GLYMA_03G207500 – 60S ribosomal protein L21 in Glycine max

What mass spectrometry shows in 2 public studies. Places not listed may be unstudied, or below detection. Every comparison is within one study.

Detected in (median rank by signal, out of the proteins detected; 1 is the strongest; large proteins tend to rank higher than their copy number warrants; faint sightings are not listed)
• radicle	#150 of 3100 (1 study)
• root	#490 of 5500 (1 study)

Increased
• flooding (2 days) vs non-flooded, in mutant line, in roots including hypocotyl of 4-day-old soybean seedlings, flooding-tolerant mutant line: 1.6-fold (n=3)